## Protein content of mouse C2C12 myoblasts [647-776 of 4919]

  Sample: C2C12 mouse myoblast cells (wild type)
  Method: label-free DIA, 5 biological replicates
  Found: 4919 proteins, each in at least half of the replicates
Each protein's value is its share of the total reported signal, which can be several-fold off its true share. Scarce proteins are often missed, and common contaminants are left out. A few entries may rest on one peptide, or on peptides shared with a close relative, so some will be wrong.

| gene name | share (%) |
| --- | --- |
| Gdi1 | 0.022 |
| Dnmbp | 0.022 |
| Ddx46 | 0.022 |
| Myadm | 0.022 |
| Tsn | 0.022 |
| Mtch2 | 0.022 |
| Rpa1 | 0.021 |
| Sdhb | 0.021 |
| Mrpl12 | 0.021 |
| Ap2a1 | 0.021 |
| Lpp | 0.021 |
| Hspa4l | 0.021 |
| Mars1 | 0.021 |
| Cox7a2 | 0.021 |
| Aimp1 | 0.021 |
| Arcn1 | 0.021 |
| Mfge8 | 0.021 |
| Pfas | 0.021 |
| Capza2 | 0.021 |
| Eif3k | 0.021 |
| RTRAF | 0.021 |
| Ap2a2 | 0.021 |
| Raly | 0.021 |
| Asns | 0.021 |
| Nup210l | 0.021 |
| Mrps26 | 0.021 |
| Plcb3 | 0.021 |
| Cox5a | 0.021 |
| Pdcd6ip | 0.021 |
| Map4 | 0.021 |
| Psmd7 | 0.021 |
| Eif3h | 0.02 |
| Cox6b1 | 0.02 |
| Dld | 0.02 |
| Uqcrfs1 | 0.02 |
| Sf3b2 | 0.02 |
| Nqo1 | 0.02 |
| Ddx1 | 0.02 |
| Bag3 | 0.02 |
| Gatm | 0.02 |
| Tfrc | 0.02 |
| Mcm6 | 0.02 |
| Rab9a | 0.02 |
| Uggt1 | 0.02 |
| Gnb1 | 0.02 |
| Ddx21 | 0.02 |
| Mcm7 | 0.02 |
| Kif5b | 0.02 |
| B2m | 0.02 |
| Ola1 | 0.02 |
| Sf3b3 | 0.02 |
| Vamp3 | 0.02 |
| Bub3 | 0.02 |
| Ddx39b | 0.02 |
| Cops4 | 0.02 |
| Nans | 0.02 |
| Mapre1 | 0.02 |
| Alyref | 0.02 |
| Ppp1cc | 0.02 |
| Mthfd1l | 0.02 |
| Cdc42bpb | 0.019 |
| Cavin1 | 0.019 |
| Aldh18a1 | 0.019 |
| Sae1 | 0.019 |
| Ifitm3 | 0.019 |
| Hdac2 | 0.019 |
| Ctsl | 0.019 |
| Cad | 0.019 |
| Ogdh | 0.019 |
| Copz1 | 0.019 |
| Trap1 | 0.019 |
| Marcks | 0.019 |
| Pdcd11 | 0.019 |
| Timmdc1 | 0.019 |
| Eif3i | 0.019 |
| Ipo7 | 0.019 |
| Wipi1 | 0.019 |
| Arhgap1 | 0.019 |
| Hnrnpll | 0.019 |
| Farsa | 0.019 |
| Hyou1 | 0.019 |
| Pld3 | 0.019 |
| S100a13 | 0.019 |
| Dnmt1 | 0.019 |
| Acads | 0.019 |
| Psmg2 | 0.019 |
| Hpcal1 | 0.019 |
| Czib | 0.019 |
| Atp2b1 | 0.019 |
| Uap1 | 0.019 |
| Commd2 | 0.019 |
| Suclg1 | 0.019 |
| Pdlim7 | 0.018 |
| Actr1a | 0.018 |
| Mcm3 | 0.018 |
| Mcm4 | 0.018 |
| Snrpg | 0.018 |
| Nmt1 | 0.018 |
| Mcm2 | 0.018 |
| Ufc1 | 0.018 |
| Psmd6 | 0.018 |
| Eloc | 0.018 |
| Atp6v0d1 | 0.018 |
| Atxn10 | 0.018 |
| Por | 0.018 |
| Ctnna1 | 0.018 |
| Ddah2 | 0.018 |
| Cd44 | 0.018 |
| Tcea1 | 0.018 |
| Ap2s1 | 0.018 |
| Vta1 | 0.018 |
| Kpna2 | 0.018 |
| Dnaja2 | 0.018 |
| Psmb3 | 0.018 |
| Slc2a1 | 0.018 |
| Ahcyl1 | 0.018 |
| Pqbp1 | 0.018 |
| Plrg1 | 0.018 |
| Cdc37 | 0.018 |
| Upf1 | 0.018 |
| Eif3g | 0.018 |
| Eif3d | 0.018 |
| Purb | 0.018 |
| Vps26a | 0.018 |
| Prkar2a | 0.018 |
| Pml | 0.017 |
| Hcfc1 | 0.017 |
| Pttg1ip | 0.017 |
| Gnl1 | 0.017 |
| Lrp1 | 0.017 |